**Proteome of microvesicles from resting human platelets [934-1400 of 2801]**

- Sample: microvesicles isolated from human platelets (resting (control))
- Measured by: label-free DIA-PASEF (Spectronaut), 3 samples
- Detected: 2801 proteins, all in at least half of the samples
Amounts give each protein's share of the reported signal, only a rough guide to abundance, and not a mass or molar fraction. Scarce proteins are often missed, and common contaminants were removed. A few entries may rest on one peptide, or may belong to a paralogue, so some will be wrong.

Gene,Accession,Protein name,Amount (ppm)
DOCK10,Q96BY6,Dedicator of cytokinesis protein 10,100
ACTN3,Q08043,Alpha-actinin-3,100
FER,P16591,Tyrosine-protein kinase Fer,100
EIF4E,P06730,Eukaryotic translation initiation factor 4E,100
DNAJA2,O60884,DnaJ homolog subfamily A member 2,100
PRKACB,P22694,cAMP-dependent protein kinase catalytic subunit beta,100
COX5A,P20674,"Cytochrome c oxidase subunit 5A, mitochondrial",100
CD47,Q08722,Leukocyte surface antigen CD47,100
AZGP1,P25311,Zinc-alpha-2-glycoprotein,99
IGHV5-51,A0A0C4DH38,Immunoglobulin heavy variable 5-51,99
LRRFIP2,Q9Y608,Leucine-rich repeat flightless-interacting protein 2,99
RAP1GDS1,P52306,Rap1 GTPase-GDP dissociation stimulator 1,98
TMEM43,Q9BTV4,Transmembrane protein 43,98
PSMD11,O00231,26S proteasome non-ATPase regulatory subunit 11,98
ESYT2,A0FGR8,Extended synaptotagmin-2,98
NDUFV1,P49821,"NADH dehydrogenase [ubiquinone] flavoprotein 1, mitochondrial",98
SEC24C,P53992,Protein transport protein Sec24C,97
CTSA,P10619,Lysosomal protective protein,97
USP47,Q96K76,Ubiquitin carboxyl-terminal hydrolase 47,97
TUBA1C,Q9BQE3,Tubulin alpha-1C chain,97
SAR1A,Q9NR31,Small COPII coat GTPase SAR1A,97
NDUFA8,P51970,NADH dehydrogenase [ubiquinone] 1 alpha subcomplex subunit 8,97
IGLV3-21,P80748,Immunoglobulin lambda variable 3-21,96
MAGED2,Q9UNF1,Melanoma-associated antigen D2,96
MYO1C,O00159,Unconventional myosin-Ic,96
KLC1,Q07866,Kinesin light chain 1,96
AP2S1,P53680,AP-2 complex subunit sigma,96
CNOT1,A5YKK6,CCR4-NOT transcription complex subunit 1,96
CLIP2,Q9UDT6,CAP-Gly domain-containing linker protein 2,96
SH3GL1,Q99961,Endophilin-A2,95
IGHV3-30/IGHV3-30-5,P01768,Immunoglobulin heavy variable 3-30,95
RHOC,P08134,Rho-related GTP-binding protein RhoC,95
MAN1A1,P33908,"Mannosyl-oligosaccharide 1,2-alpha-mannosidase IA",95
GSPT2,Q8IYD1,Eukaryotic peptide chain release factor GTP-binding subunit ERF3B,95
AIP,O00170,AH receptor-interacting protein,95
STXBP1,P61764,Syntaxin-binding protein 1,95
TGFB1I1,O43294,Transforming growth factor beta-1-induced transcript 1 protein,95
DSTN,P60981,Destrin,94
ANXA2,P07355,Annexin A2,94
DRG2,P55039,Developmentally-regulated GTP-binding protein 2,94
GPX4,P36969,Phospholipid hydroperoxide glutathione peroxidase GPX4,94
PSMA2,P25787,Proteasome subunit alpha type-2,94
C8G,P07360,Complement component C8 gamma chain,94
GLIPR2,Q9H4G4,Golgi-associated plant pathogenesis-related protein 1,93
HPR,P00739,Haptoglobin-related protein,93
COPS2,P61201,COP9 signalosome complex subunit 2,93
FYN,P06241,Tyrosine-protein kinase Fyn,93
ASAP2,O43150,"Arf-GAP with SH3 domain, ANK repeat and PH domain-containing protein 2",93
LIMA1,Q9UHB6,LIM domain and actin-binding protein 1,93
GPS1,Q13098,COP9 signalosome complex subunit 1,93
TMED7,Q9Y3B3,Transmembrane emp24 domain-containing protein 7,93
GYG1,P46976,Glycogenin-1,93
BLVRB,P30043,Flavin reductase (NADPH),92
PSMC6,P62333,26S proteasome regulatory subunit 10B,92
TOM1L2,Q6ZVM7,TOM1-like protein 2,92
ECH1,Q13011,"Delta(3,5)-Delta(2,4)-dienoyl-CoA isomerase, mitochondrial",92
PBDC1,Q9BVG4,Protein PBDC1,92
RGS6,P49758,Regulator of G-protein signaling 6,92
C11orf68,Q9H3H3,UPF0696 protein C11orf68,92
SLC25A11,Q02978,Mitochondrial 2-oxoglutarate/malate carrier protein,92
XPNPEP1,Q9NQW7,Xaa-Pro aminopeptidase 1,91
PPP1CC,P36873,Serine/threonine-protein phosphatase PP1-gamma catalytic subunit,91
ADD2,P35612,Beta-adducin,91
APOH,P02749,Beta-2-glycoprotein 1,91
COX6A1,P12074,"Cytochrome c oxidase subunit 6A1, mitochondrial",91
AIFM1,O95831,"Apoptosis-inducing factor 1, mitochondrial",91
VPS26A,O75436,Vacuolar protein sorting-associated protein 26A,91
GSPT1,P15170,Eukaryotic peptide chain release factor GTP-binding subunit ERF3A,91
SLC16A3,O15427,Monocarboxylate transporter 4,90
DAG1,Q14118,Dystroglycan 1,90
LAT,O43561,Linker for activation of T-cells family member 1,90
NUDT5,Q9UKK9,ADP-sugar pyrophosphatase,90
CD63,P08962,CD63 antigen,90
SPTBN1,Q01082,"Spectrin beta chain, non-erythrocytic 1",90
PKHD1L1,Q86WI1,Fibrocystin-L,90
FCGR2A,P12318,Low affinity immunoglobulin gamma Fc region receptor II-a,90
DYRK1A,Q13627,Dual specificity tyrosine-phosphorylation-regulated kinase 1A,90
NDUFA4,O00483,Cytochrome c oxidase subunit NDUFA4,90
PTPN1,P18031,Tyrosine-protein phosphatase non-receptor type 1,89
PIP5K1A,Q99755,Phosphatidylinositol 4-phosphate 5-kinase type-1 alpha,89
RUFY1,Q96T51,RUN and FYVE domain-containing protein 1,89
ECE1,P42892,Endothelin-converting enzyme 1,89
GATD3,P0DPI2,"Glutamine amidotransferase-like class 1 domain-containing protein 3, mitochondrial",89
ITGA5,P08648,Integrin alpha-5,88
FLOT2,Q14254,Flotillin-2,88
RPS16,P62249,Small ribosomal subunit protein uS9,88
PROSER2,Q86WR7,Proline and serine-rich protein 2,88
SNX3,O60493,Sorting nexin-3,88
MAP2K2,P36507,Dual specificity mitogen-activated protein kinase kinase 2,87
PGLYRP2,Q96PD5,N-acetylmuramoyl-L-alanine amidase,87
TRIM21,P19474,E3 ubiquitin-protein ligase TRIM21,87
PAICS,P22234,Bifunctional phosphoribosylaminoimidazole carboxylase/phosphoribosylaminoimidazole succinocarboxamide synthetase,87
RER1,O15258,Protein RER1,87
AP3D1,O14617,AP-3 complex subunit delta-1,87
CSE1L,P55060,Exportin-2,86
TSN,Q15631,Translin,86
GGCT,O75223,Gamma-glutamylcyclotransferase,86
DCXR,Q7Z4W1,L-xylulose reductase,86
UBQLN4,Q9NRR5,Ubiquilin-4,85
PITPNC1,Q9UKF7,Cytoplasmic phosphatidylinositol transfer protein 1,85
PACSIN2,Q9UNF0,Protein kinase C and casein kinase substrate in neurons protein 2,85
PTTG1IP,P53801,Pituitary tumor-transforming gene 1 protein-interacting protein,85
CHMP1B,Q7LBR1,Charged multivesicular body protein 1b,85
PSMA6,P60900,Proteasome subunit alpha type-6,85
OSTF1,Q92882,Osteoclast-stimulating factor 1,85
NT5C,Q8TCD5,"5'(3')-deoxyribonucleotidase, cytosolic type",85
STON2,Q8WXE9,Stonin-2,85
IGKV2D-29,A0A075B6S2,Immunoglobulin kappa variable 2D-29,85
CYB5B,O43169,Cytochrome b5 type B,85
CRYZ,Q08257,Quinone oxidoreductase,84
PLXNB3,Q9ULL4,Plexin-B3,84
RAB3GAP2,Q9H2M9,Rab3 GTPase-activating protein non-catalytic subunit,84
LRRC32,Q14392,Transforming growth factor beta activator LRRC32,84
RUVBL2,Q9Y230,RuvB-like 2,84
CZIB,Q9NWV4,CXXC motif containing zinc binding protein,84
STAT1,P42224,Signal transducer and activator of transcription 1-alpha/beta,84
PPP1R7,Q15435,Protein phosphatase 1 regulatory subunit 7,84
BPNT1,O95861,"3'(2'),5'-bisphosphate nucleotidase 1",84
CERS2,Q96G23,Ceramide synthase 2,83
GORASP2,Q9H8Y8,Golgi reassembly-stacking protein 2,83
SPTAN1,Q13813,"Spectrin alpha chain, non-erythrocytic 1",83
EIF2S3,P41091,Eukaryotic translation initiation factor 2 subunit 3,83
MGAM,O43451,Maltase-glucoamylase,83
MYH14,Q7Z406,Myosin-14,83
NDUFS1,P28331,"NADH-ubiquinone oxidoreductase 75 kDa subunit, mitochondrial",83
COPE,O14579,Coatomer subunit epsilon,83
GAPVD1,Q14C86,GTPase-activating protein and VPS9 domain-containing protein 1,83
FAM162A,Q96A26,Protein FAM162A,83
WARS1,P23381,"Tryptophan--tRNA ligase, cytoplasmic",83
APOL1,O14791,Apolipoprotein L1,82
PPP6C,O00743,Serine/threonine-protein phosphatase 6 catalytic subunit,82
WDFY1,Q8IWB7,WD repeat and FYVE domain-containing protein 1,82
SCAMP2,O15127,Secretory carrier-associated membrane protein 2,82
ARL1,P40616,ADP-ribosylation factor-like protein 1,82
CARS1,P49589,"Cysteine--tRNA ligase, cytoplasmic",82
ARPP19,P56211,cAMP-regulated phosphoprotein 19,81
FGD3,Q5JSP0,"FYVE, RhoGEF and PH domain-containing protein 3",81
UBXN6,Q9BZV1,UBX domain-containing protein 6,81
SARG,Q9BW04,Specifically androgen-regulated gene protein,81
SYPL1,Q16563,Synaptophysin-like protein 1,81
ARL6IP1,Q15041,ADP-ribosylation factor-like protein 6-interacting protein 1,81
ST3GAL6,Q9Y274,"Type 2 lactosamine alpha-2,3-sialyltransferase",80
IPO7,O95373,Importin-7,80
BNIP2,Q12982,BCL2/adenovirus E1B 19 kDa protein-interacting protein 2,80
ELOC,Q15369,Elongin-C,80
PDGFD,Q9GZP0,Platelet-derived growth factor D,80
ADCY6,O43306,Adenylate cyclase type 6,80
PAAF1,Q9BRP4,Proteasomal ATPase-associated factor 1,80
ATL3,Q6DD88,Atlastin-3,80
DERA,Q9Y315,Deoxyribose-phosphate aldolase,80
HLA-C,P10321,"HLA class I histocompatibility antigen, C alpha chain",80
ACTR10,Q9NZ32,Actin-related protein 10,79
FCER1G,P30273,High affinity immunoglobulin epsilon receptor subunit gamma,79
PAK2,Q13177,Serine/threonine-protein kinase PAK 2,79
STK38L,Q9Y2H1,Serine/threonine-protein kinase 38-like,79
ERAP1,Q9NZ08,Endoplasmic reticulum aminopeptidase 1,79
FAF2,Q96CS3,FAS-associated factor 2,79
TNPO1,Q92973,Transportin-1,79
SNX9,Q9Y5X1,Sorting nexin-9,79
SKP1,P63208,S-phase kinase-associated protein 1,79
EMC3,Q9P0I2,ER membrane protein complex subunit 3,79
ATL1,Q8WXF7,Atlastin-1,79
WASHC4,Q2M389,WASH complex subunit 4,78
UFC1,Q9Y3C8,Ubiquitin-fold modifier-conjugating enzyme 1,78
PICALM,Q13492,Phosphatidylinositol-binding clathrin assembly protein,78
NDUFB11,Q9NX14,"NADH dehydrogenase [ubiquinone] 1 beta subcomplex subunit 11, mitochondrial",78
ELMO1,Q92556,Engulfment and cell motility protein 1,78
RTN2,O75298,Reticulon-2,78
DTD1,Q8TEA8,D-aminoacyl-tRNA deacylase 1,78
HSPH1,Q92598,Heat shock protein 105 kDa,78
GK,P32189,Glycerol kinase,78
VPS35,Q96QK1,Vacuolar protein sorting-associated protein 35,78
PRTN3,P24158,Myeloblastin,77
NAPRT,Q6XQN6,Nicotinate phosphoribosyltransferase,77
VPS26B,Q4G0F5,Vacuolar protein sorting-associated protein 26B,77
PPM1F,P49593,Protein phosphatase 1F,77
HLA-E,P13747,"HLA class I histocompatibility antigen, alpha chain E",77
SERPINH1,P50454,Serpin H1,77
EXOC4,Q96A65,Exocyst complex component 4,77
UBR4,Q5T4S7,E3 ubiquitin-protein ligase UBR4,76
CNST,Q6PJW8,Consortin,76
TAP2,Q03519,Antigen peptide transporter 2,76
DEF6,Q9H4E7,Differentially expressed in FDCP 6 homolog,76
PPA1,Q15181,Inorganic pyrophosphatase,76
EEF2,P13639,Elongation factor 2,76
APEH,P13798,Acylamino-acid-releasing enzyme,76
KPNA6,O60684,Importin subunit alpha-7,76
CASP3,P42574,Caspase-3,76
MOB4,Q9Y3A3,MOB-like protein phocein,76
PSMC1,P62191,26S proteasome regulatory subunit 4,76
ZNF185,O15231,Zinc finger protein 185,76
TRAPPC3,O43617,Trafficking protein particle complex subunit 3,76
GRK2,P25098,Beta-adrenergic receptor kinase 1,75
MYO3A,Q8NEV4,Myosin-IIIa,75
SGTA,O43765,Small glutamine-rich tetratricopeptide repeat-containing protein alpha,75
SEC31A,O94979,Protein transport protein Sec31A,75
STRN,O43815,Striatin,75
PEAR1,Q5VY43,Platelet endothelial aggregation receptor 1,75
TSPAN9,O75954,Tetraspanin-9,75
IDE,P14735,Insulin-degrading enzyme,75
ALDH16A1,Q8IZ83,Aldehyde dehydrogenase family 16 member A1,75
PRAF2,O60831,PRA1 family protein 2,75
LTA4H,P09960,Leukotriene A-4 hydrolase,75
EFNB1,P98172,Ephrin-B1,75
RTN1,Q16799,Reticulon-1,74
FKBP3,Q00688,Peptidyl-prolyl cis-trans isomerase FKBP3,74
VARS1,P26640,Valine--tRNA ligase,74
SIAE,Q9HAT2,Sialate O-acetylesterase,74
BAG6,P46379,Large proline-rich protein BAG6,74
KIAA0513,O60268,Uncharacterized protein KIAA0513,74
LPCAT3,Q6P1A2,Lysophospholipid acyltransferase 5,74
PLCB3,Q01970,"1-phosphatidylinositol 4,5-bisphosphate phosphodiesterase beta-3",74
ORAI1,Q96D31,Calcium release-activated calcium channel protein 1,73
APPL2,Q8NEU8,DCC-interacting protein 13-beta,73
APOC1,P02654,Apolipoprotein C-I,73
MICAL1,Q8TDZ2,[F-actin]-monooxygenase MICAL1,73
IRAG2,Q12912,"Inositol 1,4,5-triphosphate receptor associated 2",73
LYPLAL1,Q5VWZ2,Lysophospholipase-like protein 1,73
DNASE1L1,P49184,Deoxyribonuclease-1-like 1,73
ERGIC1,Q969X5,Endoplasmic reticulum-Golgi intermediate compartment protein 1,73
SEC11A,P67812,Signal peptidase complex catalytic subunit SEC11A,73
ANO10,Q9NW15,Anoctamin-10,73
NT5C2,P49902,Cytosolic purine 5'-nucleotidase,73
MPDU1,O75352,Mannose-P-dolichol utilization defect 1 protein,73
AKT2,P31751,RAC-beta serine/threonine-protein kinase,73
TPT1,P13693,Translationally-controlled tumor protein,73
ACAD9,Q9H845,"Complex I assembly factor ACAD9, mitochondrial",73
QARS1,P47897,Glutamine--tRNA ligase,72
CBR3,O75828,Carbonyl reductase [NADPH] 3,72
OXCT1,P55809,"Succinyl-CoA:3-ketoacid coenzyme A transferase 1, mitochondrial",72
DOCK5,Q9H7D0,Dedicator of cytokinesis protein 5,72
STRN4,Q9NRL3,Striatin-4,72
PPP1CB,P62140,Serine/threonine-protein phosphatase PP1-beta catalytic subunit,72
BZW2,Q9Y6E2,eIF5-mimic protein 1,72
IGHV4-34,P06331,Immunoglobulin heavy variable 4-34,72
CHCHD3,Q9NX63,MICOS complex subunit MIC19,71
ETF1,P62495,Eukaryotic peptide chain release factor subunit 1,71
MYCBP,Q99417,c-Myc-binding protein,71
SELENOP,P49908,Selenoprotein P,71
ARHGAP10,A1A4S6,Rho GTPase-activating protein 10,71
MAPKAPK2,P49137,MAP kinase-activated protein kinase 2,71
PCSK6,P29122,Proprotein convertase subtilisin/kexin type 6,71
UQCRC1,P31930,"Cytochrome b-c1 complex subunit 1, mitochondrial",71
CTNNB1,P35222,Catenin beta-1,71
CPQ,Q9Y646,Carboxypeptidase Q,71
DUSP22,Q9NRW4,Dual specificity protein phosphatase 22,71
PTPRC,P08575,Receptor-type tyrosine-protein phosphatase C,71
PSMA5,P28066,Proteasome subunit alpha type-5,71
PFAS,O15067,Phosphoribosylformylglycinamidine synthase,71
PDCD6,O75340,Programmed cell death protein 6,70
CTSG,P08311,Cathepsin G,70
TNS1,Q9HBL0,Tensin-1,70
PPA2,Q9H2U2,"Inorganic pyrophosphatase 2, mitochondrial",70
TAP1,Q03518,Antigen peptide transporter 1,70
QDPR,P09417,Dihydropteridine reductase,70
MPC2,O95563,Mitochondrial pyruvate carrier 2,70
LBP,P18428,Lipopolysaccharide-binding protein,70
ITGB5,P18084,Integrin beta-5,70
CFI,P05156,Complement factor I,70
SEC61A1,P61619,Protein transport protein Sec61 subunit alpha isoform 1,70
SLC27A2,O14975,Long-chain fatty acid transport protein 2,70
KPNA4,O00629,Importin subunit alpha-3,70
CNP,P09543,"2',3'-cyclic-nucleotide 3'-phosphodiesterase",70
RAB18,Q9NP72,Ras-related protein Rab-18,70
HECTD3,Q5T447,E3 ubiquitin-protein ligase HECTD3,69
ATE1,O95260,Arginyl-tRNA--protein transferase 1,69
ROCK1,Q13464,Rho-associated protein kinase 1,69
IGHD,P01880,Immunoglobulin heavy constant delta,69
PSMB9,P28065,Proteasome subunit beta type-9,69
FAM161B,Q96MY7,Protein FAM161B,68
C8B,P07358,Complement component C8 beta chain,68
NPLOC4,Q8TAT6,Nuclear protein localization protein 4 homolog,68
GIMAP4,Q9NUV9,GTPase IMAP family member 4,68
SNX12,Q9UMY4,Sorting nexin-12,68
ZMPSTE24,O75844,CAAX prenyl protease 1 homolog,68
NSF,P46459,Vesicle-fusing ATPase,68
MATK,P42679,Megakaryocyte-associated tyrosine-protein kinase,68
UBE2F,Q969M7,NEDD8-conjugating enzyme UBE2F,68
INPP4B,O15327,Inositol polyphosphate 4-phosphatase type II,68
PPP1R14A,Q96A00,Protein phosphatase 1 regulatory subunit 14A,68
ADISSP,Q9GZN8,Adipose-secreted signaling protein,68
COPZ1,P61923,Coatomer subunit zeta-1,68
MEMO1,Q9Y316,Protein MEMO1,68
PLCB2,Q00722,"1-phosphatidylinositol 4,5-bisphosphate phosphodiesterase beta-2",68
TRPC6,Q9Y210,Short transient receptor potential channel 6,67
QSOX1,O00391,Sulfhydryl oxidase 1,67
LRRFIP1,Q32MZ4,Leucine-rich repeat flightless-interacting protein 1,67
STEAP3,Q658P3,Metalloreductase STEAP3,67
TSC22D4,Q9Y3Q8,TSC22 domain family protein 4,67
FHOD3,Q2V2M9,FH1/FH2 domain-containing protein 3,67
SELENBP1,Q13228,Methanethiol oxidase,67
IGHV6-1,A0A0B4J1U7,Immunoglobulin heavy variable 6-1,66
FTH1,P02794,Ferritin heavy chain,66
DNAJA1,P31689,DnaJ homolog subfamily A member 1,66
IGKV1-17,P01599,Immunoglobulin kappa variable 1-17,66
HNRNPH1,P31943,Heterogeneous nuclear ribonucleoprotein H,66
VSIR,Q9H7M9,V-type immunoglobulin domain-containing suppressor of T-cell activation,66
RAB21,Q9UL25,Ras-related protein Rab-21,66
ANXA4,P09525,Annexin A4,66
CD109,Q6YHK3,CD109 antigen,66
GSDMD,P57764,Gasdermin-D,66
OTUB1,Q96FW1,Ubiquitin thioesterase OTUB1,66
HPRT1,P00492,Hypoxanthine-guanine phosphoribosyltransferase,66
MAP3K4,Q9Y6R4,Mitogen-activated protein kinase kinase kinase 4,66
ECM1,Q16610,Extracellular matrix protein 1,66
GNAI3,P08754,Guanine nucleotide-binding protein G(i) subunit alpha-3,65
ATP6V1G1,O75348,V-type proton ATPase subunit G 1,65
TMED5,Q9Y3A6,Transmembrane emp24 domain-containing protein 5,65
RILPL2,Q969X0,RILP-like protein 2,65
PSMD3,O43242,26S proteasome non-ATPase regulatory subunit 3,65
PARD3,Q8TEW0,Partitioning defective 3 homolog,65
ELOVL7,A1L3X0,Very long chain fatty acid elongase 7,65
INPP5D,Q92835,"Phosphatidylinositol 3,4,5-trisphosphate 5-phosphatase 1",65
CACYBP,Q9HB71,Calcyclin-binding protein,65
UQCRB,P14927,Cytochrome b-c1 complex subunit 7,65
NAGK,Q9UJ70,N-acetyl-D-glucosamine kinase,65
VPS29,Q9UBQ0,Vacuolar protein sorting-associated protein 29,64
JUP,P14923,Junction plakoglobin,64
NLRX1,Q86UT6,NLR family member X1,64
FARSB,Q9NSD9,Phenylalanine--tRNA ligase beta subunit,64
COPS4,Q9BT78,COP9 signalosome complex subunit 4,64
PLPBP,O94903,Pyridoxal phosphate homeostasis protein,64
USP9X,Q93008,Ubiquitin carboxyl-terminal hydrolase 9X,64
MOB3C,Q70IA8,MOB kinase activator 3C,64
DCTN3,O75935,Dynactin subunit 3,64
TIMP1,P01033,Metalloproteinase inhibitor 1,64
CPN2,P22792,Carboxypeptidase N subunit 2,64
AP3B1,O00203,AP-3 complex subunit beta-1,64
ATP5PD,O75947,"ATP synthase peripheral stalk subunit d, mitochondrial",64
HGS,O14964,Hepatocyte growth factor-regulated tyrosine kinase substrate,63
ADSL,P30566,Adenylosuccinate lyase,63
DNAJB2,P25686,DnaJ homolog subfamily B member 2,63
CIAPIN1,Q6FI81,Anamorsin,63
DDX3X,O00571,ATP-dependent RNA helicase DDX3X,63
TNXB,P22105,Tenascin-X,63
SERPINA6,P08185,Corticosteroid-binding globulin,63
SELENOT,P62341,Thioredoxin reductase-like selenoprotein T,63
P2RY12,Q9H244,P2Y purinoceptor 12,63
CLTB,P09497,Clathrin light chain B,63
OTULIN,Q96BN8,Ubiquitin thioesterase otulin,63
GNAS,P63092,Guanine nucleotide-binding protein G(s) subunit alpha isoforms short,63
PSMC4,P43686,26S proteasome regulatory subunit 6B,62
AP3M1,Q9Y2T2,AP-3 complex subunit mu-1,62
CD46,P15529,Membrane cofactor protein,62
KRAS,P01116,GTPase KRas,62
AFAP1,Q8N556,Actin filament-associated protein 1,62
LPA,P08519,Apolipoprotein(a),62
GNB4,Q9HAV0,Guanine nucleotide-binding protein subunit beta-4,62
DYNC1LI1,Q9Y6G9,Cytoplasmic dynein 1 light intermediate chain 1,62
EHBP1L1,Q8N3D4,EH domain-binding protein 1-like protein 1,62
USP14,P54578,Ubiquitin carboxyl-terminal hydrolase 14,62
RARS1,P54136,"Arginine--tRNA ligase, cytoplasmic",62
PYM1,Q9BRP8,Partner of Y14 and mago,62
COPS6,Q7L5N1,COP9 signalosome complex subunit 6,62
TFG,Q92734,Protein TFG,62
SLC9A9,Q8IVB4,Sodium/hydrogen exchanger 9,62
FUT8,Q9BYC5,"Alpha-(1,6)-fucosyltransferase",62
NAXE,Q8NCW5,NAD(P)H-hydrate epimerase,62
TMED3,Q9Y3Q3,Transmembrane emp24 domain-containing protein 3,62
CTSC,P53634,Dipeptidyl peptidase 1,62
NUCB2,P80303,Nucleobindin-2,62
JAK3,P52333,Tyrosine-protein kinase JAK3,62
HOOK3,Q86VS8,Protein Hook homolog 3,62
PSMD1,Q99460,26S proteasome non-ATPase regulatory subunit 1,62
PRKCQ,Q04759,Protein kinase C theta type,61
PSMA3,P25788,Proteasome subunit alpha type-3,61
VPS37B,Q9H9H4,Vacuolar protein sorting-associated protein 37B,61
TSPAN15,O95858,Tetraspanin-15,61
OCIAD1,Q9NX40,OCIA domain-containing protein 1,61
GSK3A,P49840,Glycogen synthase kinase-3 alpha,61
PKN1,Q16512,Serine/threonine-protein kinase N1,61
ATP5PO,P48047,"ATP synthase peripheral stalk subunit OSCP, mitochondrial",61
GNB1,P62873,Guanine nucleotide-binding protein G(I)/G(S)/G(T) subunit beta-1,61
ZZEF1,O43149,Zinc finger ZZ-type and EF-hand domain-containing protein 1,61
UFM1,P61960,Ubiquitin-fold modifier 1,61
CUL2,Q13617,Cullin-2,61
CTDSPL,O15194,CTD small phosphatase-like protein,61
STX12,Q86Y82,Syntaxin-12,61
TMED8,Q6PL24,Protein TMED8,61
SLA2,Q9H6Q3,Src-like-adapter 2,61
TAGLN3,Q9UI15,Transgelin-3,60
ACOT8,O14734,Acyl-coenzyme A thioesterase 8,60
DPP3,Q9NY33,Dipeptidyl peptidase 3,60
CYP20A1,Q6UW02,Cytochrome P450 20A1,60
SERPINA4,P29622,Kallistatin,60
DCTN5,Q9BTE1,Dynactin subunit 5,60
PSME2,Q9UL46,Proteasome activator complex subunit 2,60
LRRC47,Q8N1G4,Leucine-rich repeat-containing protein 47,60
FECH,P22830,"Ferrochelatase, mitochondrial",60
CHKB,Q9Y259,Choline/ethanolamine kinase,60
NDUFA10,O95299,"NADH dehydrogenase [ubiquinone] 1 alpha subcomplex subunit 10, mitochondrial",60
STRN3,Q13033,Striatin-3,60
COPS5,Q92905,COP9 signalosome complex subunit 5,60
COPG1,Q9Y678,Coatomer subunit gamma-1,60
TSG101,Q99816,Tumor susceptibility gene 101 protein,60
BTN3A3,O00478,Butyrophilin subfamily 3 member A3,60
RARRES2,Q99969,Retinoic acid receptor responder protein 2,60
CHUK,O15111,Inhibitor of nuclear factor kappa-B kinase subunit alpha,60
TTC9C,Q8N5M4,Tetratricopeptide repeat protein 9C,60
POTEF,A5A3E0,POTE ankyrin domain family member F,59
UBE2M,P61081,NEDD8-conjugating enzyme Ubc12,59
PITPNB,P48739,Phosphatidylinositol transfer protein beta isoform,59
MSRA,Q9UJ68,Mitochondrial peptide methionine sulfoxide reductase,59
WASF3,Q9UPY6,Actin-binding protein WASF3,59
GGH,Q92820,Gamma-glutamyl hydrolase,59
SCFD1,Q8WVM8,Sec1 family domain-containing protein 1,59
TBCA,O75347,Tubulin-specific chaperone A,59
NIBAN2,Q96TA1,Protein Niban 2,59
EIF2S1,P05198,Eukaryotic translation initiation factor 2 subunit 1,59
LDAH,Q9H6V9,Lipid droplet-associated hydrolase,59
IMPA1,P29218,Inositol monophosphatase 1,59
BAX,Q07812,Apoptosis regulator BAX,59
LXN,Q9BS40,Latexin,58
CUL3,Q13618,Cullin-3,58
NDUFA11,Q86Y39,NADH dehydrogenase [ubiquinone] 1 alpha subcomplex subunit 11,58
INPP5A,Q14642,Inositol polyphosphate-5-phosphatase A,58
ATOX1,O00244,Copper transport protein ATOX1,58
ARPC5,O15511,Actin-related protein 2/3 complex subunit 5,58
EIF3L,Q9Y262,Eukaryotic translation initiation factor 3 subunit L,58
COPB1,P53618,Coatomer subunit beta,58
APCDD1L,Q8NCL9,Protein APCDD1-like,58
STT3A,P46977,Dolichyl-diphosphooligosaccharide--protein glycosyltransferase subunit STT3A,58
LYPLA1,O75608,Acyl-protein thioesterase 1,58
MBP,P02686,Myelin basic protein,58
SFXN1,Q9H9B4,Sideroflexin-1,58
BAIAP2,Q9UQB8,BAR/IMD domain-containing adapter protein 2,58
TESC,Q96BS2,Calcineurin B homologous protein 3,58
IGLV3-9,A0A075B6K5,Immunoglobulin lambda variable 3-9,58
IGKV1D-33/IGKV1-33,P01593,Immunoglobulin kappa variable 1D-33,58
SNX17,Q15036,Sorting nexin-17,57
PANX1,Q96RD7,Pannexin-1,57
IMPDH2,P12268,Inosine-5'-monophosphate dehydrogenase 2,57
ENOPH1,Q9UHY7,Enolase-phosphatase E1,57
MTHFS,P49914,5-formyltetrahydrofolate cyclo-ligase,57
NDUFA7,O95182,NADH dehydrogenase [ubiquinone] 1 alpha subcomplex subunit 7,57
RHEB,Q15382,GTP-binding protein Rheb,57
PCTP,Q9UKL6,Phosphatidylcholine transfer protein,57
TMEM33,P57088,Transmembrane protein 33,57
SCYL2,Q6P3W7,SCY1-like protein 2,57
EFL1,Q7Z2Z2,Elongation factor-like GTPase 1,57
SLK,Q9H2G2,STE20-like serine/threonine-protein kinase,57
EIF4G2,P78344,Eukaryotic translation initiation factor 4 gamma 2,56
POLR2A,P24928,DNA-directed RNA polymerase II subunit RPB1,56
AHSA1,O95433,Activator of 90 kDa heat shock protein ATPase homolog 1,56
VPS13C,Q709C8,Intermembrane lipid transfer protein VPS13C,56
PPP6R3,Q5H9R7,Serine/threonine-protein phosphatase 6 regulatory subunit 3,56
HAGH,Q16775,"Hydroxyacylglutathione hydrolase, mitochondrial",56
SEPTIN9,Q9UHD8,Septin-9,56
DTYMK,P23919,Thymidylate kinase,56
TTC27,Q6P3X3,Tetratricopeptide repeat protein 27,56
ANXA6,P08133,Annexin A6,56
AP1G2,O75843,AP-1 complex subunit gamma-like 2,56
EIF3G,O75821,Eukaryotic translation initiation factor 3 subunit G,56
TSPAN33,Q86UF1,Tetraspanin-33,56
TEC,P42680,Tyrosine-protein kinase Tec,56
NMT1,P30419,Glycylpeptide N-tetradecanoyltransferase 1,56
KIF13B,Q9NQT8,Kinesin-like protein KIF13B,55
EXOC3L4,Q17RC7,Exocyst complex component 3-like protein 4,55
RAB5A,P20339,Ras-related protein Rab-5A,55
MAP2K3,P46734,Dual specificity mitogen-activated protein kinase kinase 3,55
SNX5,Q9Y5X3,Sorting nexin-5,55
BCL2L1,Q07817,Bcl-2-like protein 1,55
EEF1D,P29692,Elongation factor 1-delta,55
PFDN2,Q9UHV9,Prefoldin subunit 2,55
ARMC6,Q6NXE6,Armadillo repeat-containing protein 6,55
AKR1B1,P15121,Aldo-keto reductase family 1 member B1,55
CIRBP,Q14011,Cold-inducible RNA-binding protein,55